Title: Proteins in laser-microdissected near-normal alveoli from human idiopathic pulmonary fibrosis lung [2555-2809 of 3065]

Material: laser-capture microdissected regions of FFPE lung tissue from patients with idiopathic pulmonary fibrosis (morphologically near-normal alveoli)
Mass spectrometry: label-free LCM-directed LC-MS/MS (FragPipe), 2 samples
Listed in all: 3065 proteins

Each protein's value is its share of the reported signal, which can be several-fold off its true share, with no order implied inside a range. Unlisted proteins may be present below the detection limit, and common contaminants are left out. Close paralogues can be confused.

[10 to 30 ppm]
Active breakpoint cluster region-related protein (ABR); BRISC complex subunit Abraxas 2 (ABRAXAS2); Acetyl-CoA carboxylase 1 (ACACA); Alpha-actinin-3 (ACTN3); Beta-centractin (ACTR1B); Adenylosuccinate lyase (ADSL); Acylglycerol kinase, mitochondrial (AGK); A-kinase anchor protein 13 (AKAP13); Proline-rich AKT1 substrate 1 (AKT1S1); CD166 antigen (ALCAM); AP-1 complex subunit sigma-1A (AP1S1); Apolipoprotein M (APOM); Tether containing UBX domain for GLUT4 (ASPSCR1); V-type proton ATPase subunit C 1 (ATP6V1C1).
Bridging integrator 2 (BIN2); BRO1 domain-containing protein BROX (BROX); Transcription factor BTF3 (BTF3); Probable cysteine--tRNA ligase, mitochondrial (CARS2); Core-binding factor subunit beta (CBFB); Coiled-coil and C2 domain-containing protein 1A (CC2D1A); CD82 antigen (CD82); Phosphatidate cytidylyltransferase 2 (CDS2); Ceramide transfer protein (CERT1); Complement factor I (CFI); CLIP-associating protein 2 (CLASP2); N-acylneuraminate cytidylyltransferase (CMAS); Collagen alpha-6(IV) chain (COL4A6); Collagen alpha-5(VI) chain (COL6A5).
COMM domain-containing protein 9 (COMMD9); Aspartate--tRNA ligase, mitochondrial (DARS2); Dematin (DMTN); Docking protein 2 (DOK2); Selenocysteine-specific elongation factor (EEFSEC); Peroxisomal bifunctional enzyme (EHHADH); Elongin-C (ELOC); Bifunctional epoxide hydrolase 2 (EPHX2); Exocyst complex component 2 (EXOC2); Exocyst complex component 7 (EXOC7); Fibromodulin (FMOD); FYVE and coiled-coil domain-containing protein 1 (FYCO1); UAP56-interacting factor (FYTTD1); Transcriptional repressor p66-alpha (GATAD2A).
Growth/differentiation factor 15 (GDF15); Glycerol kinase (GK); Golgi apparatus protein 1 (GLG1); Hepatoma-derived growth factor-related protein 2 (HDGFL2); Haloacid dehalogenase-like hydrolase domain-containing protein 2 (HDHD2); HLA class II histocompatibility antigen, DP beta 1 chain (HLA-DPB1); Insulin-degrading enzyme (IDE); Immunoglobulin-binding protein 1 (IGBP1); Cation-independent mannose-6-phosphate receptor (IGF2R); NF-kappa-B essential modulator (IKBKG); Importin-9 (IPO9); Immunity-related GTPase family Q protein (IRGQ); Interferon-stimulated gene 20 kDa protein (ISG20); Phospholysine phosphohistidine inorganic pyrophosphate phosphatase (LHPP).
Leucine-rich repeat-containing protein 57 (LRRC57); Protein LZIC (LZIC); Mitogen-activated protein kinase kinase kinase kinase 5 (MAP4K5); Methionine aminopeptidase 2 (METAP2); Monoglyceride lipase (MGLL); Glutathione S-transferase 3, mitochondrial (MGST3); DBH-like monooxygenase protein 1 (MOXD1); Mannose-6-phosphate isomerase (MPI); RNA-binding protein Musashi homolog 2 (MSI2); Myeloid differentiation primary response protein MyD88 (MYD88); Nuclear receptor coactivator 5 (NCOA5); Probable aminopeptidase NPEPL1 (NPEPL1); N-acetylneuraminate lyase (NPL); 5'-nucleotidase domain-containing protein 4 (NT5DC4).
Cancer-related nucleoside-triphosphatase (NTPCR); Protein numb homolog (NUMB); Prolyl 3-hydroxylase 1 (P3H1); Sister chromatid cohesion protein PDS5 homolog A (PDS5A); Chronophin (PDXP); Plakophilin-3 (PKP3); Patatin-like phospholipase domain-containing protein 6 (PNPLA6); Guanine nucleotide-exchange factor SEC12 (PREB); Receptor-type tyrosine-protein phosphatase alpha (PTPRA); Rab11 family-interacting protein 5 (RAB11FIP5); Mitochondrial Rho GTPase 1 (RHOT1); Regulation of nuclear pre-mRNA domain-containing protein 2 (RPRD2); Protein transport protein Sec24B (SEC24B); Protein sel-1 homolog 1 (SEL1L).
Plasma serine protease inhibitor (SERPINA5); Sarcolemmal membrane-associated protein (SLMAP); Signal transducing adapter molecule 2 (STAM2); Signal transducer and activator of transcription 2 (STAT2); Striatin-3 (STRN3); Syntaxin-binding protein 3 (STXBP3); Transforming acidic coiled-coil-containing protein 1 (TACC1); V-type proton ATPase 116 kDa subunit a 3 (TCIRG1); Cytotoxic granule associated RNA binding protein TIA1 (TIA1); Mitochondrial import inner membrane translocase subunit Tim9 (TIMM9); Tropomodulin-1 (TMOD1); Tensin-2 (TNS2); TP53-binding protein 1 (TP53BP1); TSC22 domain family protein 1 (TSC22D1).
Ubiquitin carboxyl-terminal hydrolase 15 (USP15); Vasorin (VASN).

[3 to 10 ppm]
L-aminoadipate-semialdehyde dehydrogenase-phosphopantetheinyl transferase (AASDHPPT); ATP-binding cassette sub-family F member 3 (ABCF3); Phosphatidylserine lipase ABHD16A (ABHD16A); Double-stranded RNA-specific editase 1 (ADARB1); Protein argonaute-1 (AGO1); Retinaldehyde dehydrogenase 3 (ALDH1A3); Chitobiosyldiphosphodolichol beta-mannosyltransferase (ALG1); Rho guanine nucleotide exchange factor 10 (ARHGEF10); Rho guanine nucleotide exchange factor 17 (ARHGEF17); Armadillo repeat-containing protein 10 (ARMC10); Arf-GAP with SH3 domain, ANK repeat and PH domain-containing protein 1 (ASAP1); Ubiquitin-like modifier-activating enzyme ATG7 (ATG7); ATP synthase F(0) complex subunit k, mitochondrial (ATP5MK); V-type proton ATPase subunit F (ATP6V1F); Ataxin-10 (ATXN10); BAG family molecular chaperone regulator 5 (BAG5); Tyrosine-protein kinase BAZ1B (BAZ1B); Bcl-2-like protein 1 (BCL2L1); Bcl-2-like protein 13 (BCL2L13); Basigin (BSG); Cell adhesion molecule 1 (CADM1); Caspase recruitment domain-containing protein 16 (CARD16); Histone-arginine methyltransferase CARM1 (CARM1); Caspase-4 (CASP4); Chromobox protein homolog 5 (CBX5); Calcineurin B homologous protein 1 (CHP1); C-type lectin domain family 11 member A (CLEC11A); COP9 signalosome complex subunit 6 (COPS6); Dihydropyrimidinase-related protein 1 (CRMP1).
Ciliary rootlet coiled-coil protein 2 (CROCC2); Casein kinase II subunit alpha' (CSNK2A2); Lariat debranching enzyme (DBR1); Disks large-associated protein 4 (DLGAP4); DnaJ homolog subfamily B member 9 (DNAJB9); Dedicator of cytokinesis protein 11 (DOCK11); Dedicator of cytokinesis protein 2 (DOCK2); Dystonin (DST); E3 ubiquitin-protein ligase DTX3L (DTX3L); Segment polarity protein dishevelled homolog DVL-3 (DVL3); Elongation factor-like GTPase 1 (EFL1); EH domain-binding protein 1-like protein 1 (EHBP1L1); Translation initiation factor eIF2B subunit gamma (EIF2B3); Endoplasmic reticulum lectin 1 (ERLEC1); Exosome complex component 10 (EXOSC10); Protein NOXP20 (FAM114A1); Protein FAM98B (FAM98B); L-fucose kinase (FCSK); GTP cyclohydrolase 1 feedback regulatory protein (GCHFR); GH3 domain-containing protein (GHDC); Alpha-galactosidase A (GLA); Golgin subfamily A member 5 (GOLGA5); GPN-loop GTPase 1 (GPN1); Gasdermin-E (GSDME); General transcription factor IIF subunit 2 (GTF2F2); GTP-binding protein 4 (GTPBP4); Hexokinase-2 (HK2); Interferon-induced protein with tetratricopeptide repeats 5 (IFIT5); Immunoglobulin heavy variable 1-46 (IGHV1-46).
2-hydroxyacyl-CoA lyase 2 (ILVBL); Inosine-5'-monophosphate dehydrogenase 1 (IMPDH1); Isochorismatase domain-containing protein 2 (ISOC2); Integrin beta-4 (ITGB4); Intersectin-2 (ITSN2); Voltage-gated potassium channel subunit beta-2 (KCNAB2); LIM domain-binding protein 3 (LDB3); Lipase maturation factor 2 (LMF2); Leucine-rich repeat and calponin homology domain-containing protein 4 (LRCH4); Leucine zipper transcription factor-like protein 1 (LZTFL1); Mitogen-activated protein kinase 14 (MAPK14); Mitochondrial antiviral-signaling protein (MAVS); Melanoma inhibitory activity protein 2 (MIA2); MICAL-like protein 2 (MICALL2); Matrix metalloproteinase-14 (MMP14); Large ribosomal subunit protein uL11m (MRPL11); Large ribosomal subunit protein uL2m (MRPL2); Small ribosomal subunit protein mS23 (MRPS23); Large ribosomal subunit protein mL65 (MRPS30); Mitochondrial fission regulator 1-like (MTFR1L); Matrix-remodeling-associated protein 5 (MXRA5); Nuclear cap-binding protein subunit 1 (NCBP1); NHS-like protein 2 (NHSL2); Nuclear receptor-interacting protein 2 (NRIP2); Cytosolic Fe-S cluster assembly factor NUBP2 (NUBP2); Nuclear pore complex protein Nup133 (NUP133); Nuclear pore complex protein Nup153 (NUP153); Nucleoporin NUP35 (NUP35); Nuclear pore complex protein Nup88 (NUP88).
Optineurin (OPTN); Esterase OVCA2 (OVCA2); 4'-phosphopantetheine phosphatase (PANK4); Protein mono-ADP-ribosyltransferase PARP9 (PARP9); Platelet-derived growth factor receptor beta (PDGFRB); Phosphoribosylformylglycinamidine synthase (PFAS); N-acetylmuramoyl-L-alanine amidase (PGLYRP2); DNA-directed RNA polymerase II subunit RPB1 (POLR2A); DNA-directed RNA polymerase II subunit RPB3 (POLR2C); Peptidyl-prolyl cis-trans isomerase C (PPIC); Peptidyl-prolyl cis-trans isomerase H (PPIH); Serine/threonine-protein phosphatase 4 regulatory subunit 1 (PPP4R1); Serine/threonine-protein phosphatase 6 regulatory subunit 1 (PPP6R1); Protein kinase C beta type (PRKCB); Protein PRRC2C (PRRC2C); Receptor-type tyrosine-protein phosphatase epsilon (PTPRE); Peptidyl-tRNA hydrolase 2, mitochondrial (PTRH2); RNA-binding protein 15 (RBM15); CapZ-interacting protein (RCSD1); Retinol dehydrogenase 14 (RDH14); Ribosomal RNA processing protein 1 homolog A (RRP1); Small COPII coat GTPase SAR1B (SAR1B); Secretory carrier-associated membrane protein 1 (SCAMP1); Selenide, water dikinase 2 (SEPHS2); Septin-1 (SEPTIN1); Sphingosine-1-phosphate lyase 1 (SGPL1); Sphingosine-1-phosphate phosphatase 1 (SGPP1); Superkiller complex protein 2 (SKIC2); SLAIN motif-containing protein 2 (SLAIN2).
Long-chain fatty acid transport protein 1 (SLC27A1); Mothers against decapentaplegic homolog 4 (SMAD4); SWI/SNF-related matrix-associated actin-dependent regulator of chromatin subfamily D member 2 (SMARCD2); SWI/SNF-related matrix-associated actin-dependent regulator of chromatin subfamily E member 1 (SMARCE1); Mitochondria-eating protein (SPATA18); Signal recognition particle 19 kDa protein (SRP19); Double-stranded RNA-binding protein Staufen homolog 1 (STAU1); Serine/threonine-protein kinase 10 (STK10); Striatin (STRN); Transcription elongation factor SPT6 (SUPT6H); Synaptogyrin-2 (SYNGR2); TATA-binding protein-associated factor 2N (TAF15); Serine/threonine-protein kinase TAO3 (TAOK3); TBC1 domain family member 13 (TBC1D13); Alpha-globin transcription factor CP2 (TFCP2); Thrombospondin-2 (THBS2); Thrombospondin type-1 domain-containing protein 4 (THSD4); Toll-like receptor 3 (TLR3); EKC/KEOPS complex subunit TP53RK (TP53RK); E3 ubiquitin-protein ligase TRIM22 (TRIM22); Multifunctional methyltransferase subunit TRM112-like protein (TRMT112); Elongation factor Ts, mitochondrial (TSFM); Translin-associated protein X (TSNAX); UDP-N-acetylhexosamine pyrophosphorylase-like protein 1 (UAP1L1); Ubiquilin-2 (UBQLN2); Ubiquitin recognition factor in ER-associated degradation protein 1 (UFD1); Ubiquitin carboxyl-terminal hydrolase 24 (USP24); Vesicle-associated membrane protein 7 (VAMP7); VPS35 endosomal protein-sorting factor-like (VPS35L).
V-set and immunoglobulin domain-containing protein 4 (VSIG4); WASH complex subunit 2A (WASHC2A); WASH complex subunit 5 (WASHC5); WW domain-binding protein 11 (WBP11); WD repeat-containing protein 44 (WDR44); DNA repair protein XRCC1 (XRCC1); YLP motif-containing protein 1 (YLPM1); Zinc finger C2HC domain-containing protein 1A (ZC2HC1A); Zinc finger CCCH domain-containing protein 14 (ZC3H14); Zinc finger RNA-binding protein (ZFR).